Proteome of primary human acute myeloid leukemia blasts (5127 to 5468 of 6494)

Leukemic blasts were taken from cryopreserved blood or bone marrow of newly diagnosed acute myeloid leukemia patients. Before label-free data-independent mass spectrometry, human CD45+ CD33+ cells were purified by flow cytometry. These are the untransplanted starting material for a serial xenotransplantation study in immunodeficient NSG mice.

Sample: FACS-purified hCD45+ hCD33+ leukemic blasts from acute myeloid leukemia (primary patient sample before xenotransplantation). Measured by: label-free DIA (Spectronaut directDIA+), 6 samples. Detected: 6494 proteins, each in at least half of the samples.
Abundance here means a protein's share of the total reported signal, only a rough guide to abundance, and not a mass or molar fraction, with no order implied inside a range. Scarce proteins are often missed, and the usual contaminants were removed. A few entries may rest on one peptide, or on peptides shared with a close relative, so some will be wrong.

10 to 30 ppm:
  Alpha-aminoadipic semialdehyde synthase, mitochondrial (AASS)
  4-aminobutyrate aminotransferase, mitochondrial (ABAT)
  Acireductone dioxygenase (ADI1)
  Kynurenine formamidase (AFMID)
  Adenylate kinase isoenzyme 1 (AK1)
  Anoctamin-10 (ANO10)
  Rho GTPase-activating protein 22 (ARHGAP22)
  Serine/threonine-protein kinase ATR (ATR)
  Bridge-like lipid transfer protein family member 2 (BLTP2)
  UPF0462 protein C4orf33 (C4orf33)
  Coiled-coil domain-containing protein 71L (CCDC71L)
  Centromere protein M (CENPM)
  Centrosomal protein of 57 kDa (CEP57)
  Rab proteins geranylgeranyltransferase component A 1 (CHM)
  Dual specificity protein kinase CLK2 (CLK2)
  UMP-CMP kinase 2, mitochondrial (CMPK2)
  Cleavage stimulation factor subunit 2 tau variant (Cstf2t)
  mRNA-decapping enzyme 1B (DCP1B)
  Probable ATP-dependent RNA helicase DDX46 (DDX46)
  Diacylglycerol kinase theta (DGKQ)
  Eukaryotic translation initiation factor 1 (EIF1)
  ELKS/Rab6-interacting/CAST family member 1 (ERC1)
  Ena/VASP-like protein (EVL)
  Tumor necrosis factor receptor superfamily member 6 (FAS)
  F-box only protein 38 (FBXO38)
  Beta-1,3-galactosyl-O-glycosyl-glycoprotein beta-1,6-N-acetylglucosaminyltransferase (GCNT1)
  GTPase IMAP family member 6 (GIMAP6)
  Bifunctional UDP-N-acetylglucosamine 2-epimerase/N-acetylmannosamine kinase (GNE)
  Growth factor receptor-bound protein 10 (GRB10)
  Histone H3.1 (H3C1)
  HAUS augmin-like complex subunit 6 (HAUS6)
  Probable E3 ubiquitin-protein ligase HECTD4 (HECTD4)
  Heterogeneous nuclear ribonucleoproteins C1/C2 (HNRNPC)
  Heat shock 70 kDa protein 4L (HSPA4L)
  Intraflagellar transport protein 81 homolog (IFT81)
  Inositol polyphosphate 5-phosphatase K (INPP5K)
  Protein Jade-3 (JADE3)
  Lysine-specific histone demethylase 1A (KDM1A)
  Kinesin-like protein KIF13A (Kif13a)
  Lysine-rich nucleolar protein 1 (KNOP1)
  Lipoma-preferred partner (LPP)
  Metastasis-associated in colon cancer protein 1 (MACC1)
  Mediator of RNA polymerase II transcription subunit 25 (MED25)
  Methionine aminopeptidase 1D, mitochondrial (METAP1D)
  Protein MON2 homolog (MON2)
  Large ribosomal subunit protein bL34m (Mrpl34)
  Mitochondrial translation release factor in rescue (MTRFR)
  NEDD4-binding protein 2 (N4BP2)
  Condensin-2 complex subunit D3 (NCAPD3)
  Nuclear factor of activated T-cells, cytoplasmic 2 (NFATC2)
  NACHT, LRR and PYD domains-containing protein 2 (NLRP2)
  Histone-lysine N-methyltransferase NSD3 (NSD3)
  E3 SUMO-protein ligase NSE2 (NSMCE2)
  Oxysterol-binding protein-related protein 3 (OSBPL3)
  Protein mono-ADP-ribosyltransferase PARP16 (PARP16)
  Phenazine biosynthesis-like domain-containing protein (PBLD)
  PDZ domain-containing protein 8 (PDZD8)
  PHD finger protein 20-like protein 1 (PHF20L1)
  DNA-directed DNA/RNA polymerase mu (POLM)
  cAMP-dependent protein kinase type I-alpha regulatory subunit (PRKAR1A)
  Protein arginine N-methyltransferase 3 (PRMT3)
  Pentraxin-related protein PTX3 (PTX3)
  Transcriptional regulator protein Pur-beta (PURB)
  DNA repair protein RAD51 homolog 2 (RAD51B)
  Ral GTPase-activating protein subunit alpha-1 (RALGAPA1)
  Probable RNA-binding protein 23 (RBM23)
  ATP-dependent DNA helicase Q5 (RECQL5)
  Receptor expression-enhancing protein 5 (REEP5)
  Ras and Rab interactor-like protein (RINL)
  SH3 domain-binding glutamic acid-rich-like protein 3 (SH3BGRL3)
  Excitatory amino acid transporter 1 (SLC1A3)
  Solute carrier family 35 member C2 (SLC35C2)
  Nonsense-mediated mRNA decay factor SMG8 (SMG8)
  Cohesin subunit SA-1 (STAG1)
  CST complex subunit STN1 (STN1)
  Ribosome quality control complex subunit TCF25 (TCF25)
  Transcription factor Dp-1 (TFDP1)
  Transmembrane 9 superfamily member 1 (TM9SF1)
  Twinfilin-1 (TWF1)
  Ubiquitin-associated and SH3 domain-containing protein B (UBASH3B)
  E3 ubiquitin-protein ligase UBR2 (UBR2)
  Ubiquitin carboxyl-terminal hydrolase 16 (USP16)
  Something about silencing protein 10 (UTP3)
  WD repeat domain-containing protein 83 (WDR83)
  Zinc finger protein 90 homolog (ZFP90)
  Zinc fingers and homeoboxes protein 1 (ZHX1)
  Zinc finger protein 346 (ZNF346)
  Zinc finger protein 516 (ZNF516)
  Zinc finger protein 524 (ZNF524)
  Zinc finger protein 616 (ZNF616)
  Zinc finger protein 646 (ZNF646)

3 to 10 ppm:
  Mth938 domain-containing protein (AAMDC)
  Lysosomal cobalamin transporter ABCD4 (ABCD4)
  Peroxisomal succinyl-coenzyme A thioesterase (ACOT4)
  AF4/FMR2 family member 4 (AFF4)
  Arf-GAP with GTPase, ANK repeat and PH domain-containing protein 3 (Agap3)
  Putative adenosylhomocysteinase 3 (Ahcyl2)
  Transcription factor Gibbin (AHDC1)
  Adenylate kinase 4, mitochondrial (AK4)
  Adenylate kinase 9 (AK9)
  A-kinase anchor protein 11 (AKAP11)
  Microtubule organization protein AKNA (AKNA)
  DNA oxidative demethylase ALKBH2 (ALKBH2)
  tRNA (carboxymethyluridine(34)-5-O)-methyltransferase ALKBH8 (ALKBH8)
  Alsin (ALS2)
  Ankyrin repeat domain-containing protein 17 (ANKRD17)
  Rho GTPase-activating protein 12 (ARHGAP12)
  ADP-ribosylation factor-like protein 11 (ARL11)
  ADP-ribosylation factor-like protein 6 (ARL6)
  Armadillo-like helical domain-containing protein 3 (ARMH3)
  Autophagy-related protein 101 (ATG101)
  Cysteine protease ATG4C (ATG4C)
  Ataxin-2 (ATXN2)
  Large proline-rich protein BAG6 (BAG6)
  B-cell lymphoma/leukemia 10 (BCL10)
  B-cell CLL/lymphoma 7 protein family member A (BCL7A)
  RecQ-like DNA helicase BLM (BLM)
  Serine/threonine-protein kinase B-raf (BRAF)
  B box and SPRY domain-containing protein (BSPRY)
  Complement C1r subcomponent-like protein (C1RL)
  Caspase recruitment domain-containing protein 8 (CARD8)
  Caspase-2 (CASP2)
  E3 ubiquitin-protein ligase CBL (CBL)
  Protein Daple (CCDC88C)
  Cerebral cavernous malformations 2 protein (CCM2)
  Cell surface glycoprotein CD200 receptor 1 (CD200R1)
  T-cell antigen CD7 (CD7)
  Cytidine deaminase (CDA)
  Centromere protein F (CENPF)
  Centromere protein I (CENPI)
  Centrosomal protein of 131 kDa (CEP131)
  Cilia- and flagella-associated protein 410 (CFAP410)
  Cip1-interacting zinc finger protein (CIZ1)
  Chloride channel CLIC-like protein 1 (CLCC1)
  Calmegin (CLGN)
  ATP-dependent clpX-like chaperone, mitochondrial (CLPX)
  Clusterin (CLU)
  Centriolin (CNTRL)
  COP9 signalosome complex subunit 3 (COPS3)
  Complement receptor type 1 (CR1)
  CBP80/20-dependent translation initiation factor (CTIF)
  Protein CASP (CUX1)
  CWF19-like protein 2 (CWF19L2)
  Cytochrome P450 2U1 (CYP2U1)
  Deformed epidermal autoregulatory factor 1 homolog (DEAF1)
  DENN domain-containing protein 1A (DENND1A)
  Putative pre-mRNA-splicing factor ATP-dependent RNA helicase DHX32 (DHX32)
  Distal membrane-arm assembly complex protein 2 (DMAC2)
  DnaJ homolog subfamily B member 1 (DNAJB1)
  DnaJ homolog subfamily B member 12 (DNAJB12)
  DNA (cytosine-5)-methyltransferase 3A (DNMT3A)
  Protein DOP1B (DOP1B)
  Protein C-mannosyl-transferase DPY19L3 (DPY19L3)
  Dr1-associated corepressor (DRAP1)
  Segment polarity protein dishevelled homolog DVL-3 (Dvl3)
  Cytoplasmic dynein 1 light intermediate chain 2 (DYNC1LI2)
  Endonuclease/exonuclease/phosphatase family domain-containing protein 1 (EEPD1)
  Elongin-A (ELOA)
  GTPase Era, mitochondrial (ERAL1)
  General transcription and DNA repair factor IIH helicase/translocase subunit XPB (ERCC3)
  Protein FAM193A (FAM193A)
  Glycosaminoglycan xylosylkinase (FAM20B)
  Probable fibrosin-1 (FBRS)
  Low affinity immunoglobulin gamma Fc region receptor II-a (FCGR2A)
  Fibroleukin (FGL2)
  Forkhead box protein K2 (FOXK2)
  Polypeptide N-acetylgalactosaminyltransferase 6 (GALNT6)
  Transcriptional repressor p66-beta (GATAD2B)
  Glycine amidinotransferase, mitochondrial (GATM)
  GTPase IMAP family member 4 (GIMAP4)
  DNA replication complex GINS protein SLD5 (GINS4)
  Glycerol kinase (GK)
  Golgi apparatus protein 1 (GLG1)
  Guanine nucleotide-binding protein subunit beta-4 (GNB4)
  Golgi reassembly-stacking protein 1 (Gorasp1)
  G protein-regulated inducer of neurite outgrowth 3 (GPRIN3)
  Eukaryotic peptide chain release factor GTP-binding subunit ERF3B (GSPT2)
  5-taurinomethyluridine-[tRNA] synthase subunit GTPB3, mitochondrial (GTPBP3)
  Very-long-chain (3R)-3-hydroxyacyl-CoA dehydratase 2 (HACD2)
  Host cell factor 2 (HCFC2)
  HEAT repeat-containing protein 6 (HEATR6)
  Hypoxia-inducible factor 1-alpha inhibitor (Hif1an)
  Homeobox-containing protein 1 (HMBOX1)
  Hydroxymethylglutaryl-CoA synthase, cytoplasmic (HMGCS1)
  Hsp70-binding protein 1 (HSPBP1)
  Checkpoint protein HUS1 (HUS1)
  Intraflagellar transport protein 172 homolog (IFT172)
  U3 small nucleolar ribonucleoprotein protein IMP4 (IMP4)
  Pre-mRNA-splicing factor ISY1 homolog (ISY1)
  T-cell immunomodulatory protein (ITFG1)
  Probable JmjC domain-containing histone demethylation protein 2C (JMJD1C)
  Katanin p80 WD40 repeat-containing subunit B1 (KATNB1)
  Lysine-specific demethylase 4C (KDM4C)
  Kelch-like protein 22 (KLHL22)
  La-related protein 1B (LARP1B)
  Leukocyte immunoglobulin-like receptor subfamily B member 4 (LILRB4)
  LIM domain and actin-binding protein 1 (LIMA1)
  LIM domain-containing protein 1 (LIMD1)
  Octanoyl-[acyl-carrier-protein]:protein N-octanoyltransferase LIPT2, mitochondrial (LIPT2)
  G-protein coupled receptor-associated protein LMBRD2 (LMBRD2)
  Lon protease homolog 2, peroxisomal (LONP2)
  Leucine-rich melanocyte differentiation-associated protein (LRMDA)
  Latexin (LXN)
  Complex III assembly factor LYRM7 (LYRM7)
  Mucosa-associated lymphoid tissue lymphoma translocation protein 1 (MALT1)
  Mitogen-activated protein kinase kinase kinase 6 (MAP3K6)
  Meiosis regulator and mRNA stability factor 1 (MARF1)
  Serine/threonine-protein kinase MARK2 (MARK2)
  MAP/microtubule affinity-regulating kinase 3 (MARK3)
  Methionine--tRNA ligase, mitochondrial (MARS2)
  Multiple C2 and transmembrane domain-containing protein 2 (MCTP2)
  Calcium uniporter regulatory subunit MCUb, mitochondrial (MCUB)
  tRNA N(3)-cytidine methyltransferase METTL2B (METTL2B/METTL2A)
  Protein-L-histidine N-pros-methyltransferase (METTL9)
  Methylated-DNA--protein-cysteine methyltransferase (MGMT)
  DNA mismatch repair protein Mlh1 (MLH1)
  Protein MMS22-like (MMS22L)
  CDK-activating kinase assembly factor MAT1 (MNAT1)
  Large ribosomal subunit protein mL51 (MRPL51)
  Transcription termination factor 4, mitochondrial (MTERF4)
  Mitochondrial ribosome-associated GTPase 2 (MTG2)
  Translation initiation factor IF-3, mitochondrial (MTIF3)
  Protein MTSS 1 (MTSS1)
  c-Myc-binding protein (MYCBP)
  NEDD4-binding protein 1 (N4BP1)
  N-alpha-acetyltransferase 80 (NAA80)
  NGFI-A-binding protein 1 (NAB1)
  SOSS complex subunit B1 (NABP2)
  Complex I intermediate-associated protein 30, mitochondrial (NDUFAF1)
  Protein NEDD1 (NEDD1)
  E3 ubiquitin-protein ligase NEDD4 (NEDD4)
  Neuronal growth regulator 1 (NEGR1)
  Endonuclease 8-like 2 (NEIL2)
  Negative elongation factor C/D (NELFCD)
  Nucleolus and neural progenitor protein (NEPRO)
  Nuclear factor NF-kappa-B p100 subunit (NFKB2)
  Homeobox protein Nkx-2.3 (Nkx2-3)
  Nocturnin (NOCT)
  BOS complex subunit NOMO2 (NOMO2)
  NOP protein chaperone 1 (NOPCHAP1)
  NTF2-related export protein 1 (Nxt1)
  Transmembrane prolyl 4-hydroxylase (P4HTM)
  Platelet-activating factor acetylhydrolase 2, cytoplasmic (PAFAH2)
  PAXIP1-associated glutamate-rich protein 1 (PAGR1)
  Paladin (PALD1)
  PAS domain-containing serine/threonine-protein kinase (PASK)
  Pre-mRNA cleavage complex 2 protein Pcf11 (PCF11)
  Myomegalin (PDE4DIP)
  Protein pelota homolog (PELO)
  Period circadian protein homolog 1 (PER1)
  Peroxisomal biogenesis factor 3 (PEX3)
  Polyhomeotic-like protein 1 (PHC1)
  E3 SUMO-protein ligase PIAS1 (PIAS1)
  Inactive phospholipase C-like protein 2 (PLCL2)
  DNA-directed RNA polymerase II subunit RPB9 (POLR2I)
  DNA-directed RNA polymerase II subunit GRINL1A (POLR2M)
  DNA-directed RNA polymerase III subunit RPC8 (POLR3H)
  Nuclear inhibitor of protein phosphatase 1 (PPP1R8)
  Serine/threonine-protein phosphatase 4 regulatory subunit 3A (PPP4R3A)
  5'-AMP-activated protein kinase subunit gamma-2 (Prkag2)
  Serine/threonine-protein kinase D3 (PRKD3)
  Serine/threonine-protein kinase PRP4 homolog (PRP4K)
  Prostaglandin reductase 2 (PTGR2)
  Pyrroline-5-carboxylate reductase 1, mitochondrial (PYCR1)
  R3H domain-containing protein 1 (R3HDM1)
  Rab GTPase-activating protein 1 (RABGAP1)
  Ras-related protein Ral-B (RALB)
  Ran-binding protein 6 (RANBP6)
  Retinoblastoma-like protein 2 (RBL2)
  Retinol-binding protein 3 (RBP3)
  CAAX prenyl protease 2 (RCE1)
  Replication factor C subunit 5 (RFC5)
  DNA-binding protein RFXANK (RFXANK)
  Ral guanine nucleotide dissociation stimulator-like 2 (RGL2)
  RecQ-mediated genome instability protein 1 (RMI1)
  E3 ubiquitin-protein ligase RNF149 (RNF149)
  RING finger protein 214 (RNF214)
  Small ribosomal subunit protein eS10 (RPS10)
  Stromal cell-derived factor 2 (SDF2)
  Selenoprotein S (SELENOS)
  Septin-7 (SEPTIN7)
  Serine incorporator 1 (SERINC1)
  Small glutamine-rich tetratricopeptide repeat-containing protein alpha (SGTA)
  SH3 domain-binding protein 5-like (SH3BP5L)
  SH3KBP1-binding protein 1 (SHKBP1)
  Solute carrier family 25 member 44 (SLC25A44)
  Long-chain fatty acid transport protein 6 (SLC27A6)
  High affinity copper uptake protein 1 (SLC31A1)
  Anion exchange protein 2 (SLC4A2)
  Solute carrier family 66 member 2 (SLC66A2)
  Large neutral amino acids transporter small subunit 1 (SLC7A5)
  Mitochondrial sodium/calcium exchanger protein (SLC8B1)
  Nonsense-mediated mRNA decay factor SMG9 (SMG9)
  Smad nuclear-interacting protein 1 (SNIP1)
  SLIT-ROBO Rho GTPase-activating protein 2 (SRGAP2)
  SRSF protein kinase 2 (SRPK2)
  Signal-transducing adaptor protein 1 (STAP1)
  Serine/threonine-protein kinase 3 (STK3)
  Supervillin (SVIL)
  Pre-mRNA-splicing factor SYF2 (SYF2)
  TBC1 domain family member 22A (TBC1D22A)
  T-complex protein 11-like protein 1 (TCP11L1)
  Telomeric repeat-binding factor 1 (TERF1)
  Testis-expressed protein 2 (TEX2)
  Trimethylguanosine synthase (TGS1)
  Delta(14)-sterol reductase TM7SF2 (TM7SF2)
  Transmembrane channel-like protein 6 (TMC6)
  Tumor necrosis factor alpha-induced protein 8 (TNFAIP8)
  Protein-tyrosine sulfotransferase 2 (TPST2)
  TRAF-type zinc finger domain-containing protein 1 (TRAFD1)
  TPR and ankyrin repeat-containing protein 1 (TRANK1)
  Three-prime repair exonuclease 1 (TREX1)
  tRNA dimethylallyltransferase (TRIT1)
  tRNA (uracil-5-)-methyltransferase homolog B (TRMT2B)
  TELO2-interacting protein 1 homolog (TTI1)
  Thioredoxin domain-containing protein 9 (TXNDC9)
  tRNA wybutosine-synthesizing protein 3 homolog (TYW3)
  UDP-N-acetylhexosamine pyrophosphorylase (UAP1)
  Ubiquitin-associated domain-containing protein 1 (UBAC1)
  Ubiquitin conjugation factor E4 B (UBE4B)
  Ubinuclein-2 (UBN2)
  BRCA1-A complex subunit RAP80 (UIMC1)
  Serine/threonine-protein kinase ULK4 (ULK4)
  Uracil-DNA glycosylase (UNG)
  Ubiquitin carboxyl-terminal hydrolase 7 (USP7)
  Vezatin (VEZT)
  Vacuolar protein sorting-associated protein 28 homolog (VPS28)
  WD repeat and coiled-coil-containing protein (WDCP)
  WD repeat and FYVE domain-containing protein 1 (WDFY1)
  WD repeat-containing protein 35 (WDR35)
  WD repeat, SAM and U-box domain-containing protein 1 (WDSUB1)
  Carbohydrate deacetylase (YDJC)
  Splicing factor YJU2 (YJU2)
  Zinc finger and BTB domain-containing protein 14 (ZBTB14)
  Zinc finger and BTB domain-containing protein 2 (ZBTB2)
  Zinc finger and BTB domain-containing protein 43 (ZBTB43)
  Zinc finger CCHC domain-containing protein 3 (ZCCHC3)
  Zinc finger MYM-type protein 1 (ZMYM1)
  Zinc finger protein 292 (ZNF292)
  Zinc finger protein 324A (ZNF324)
  E3 SUMO-protein ligase ZNF451 (ZNF451)
  E3 ubiquitin-protein ligase ZNF598 (ZNF598)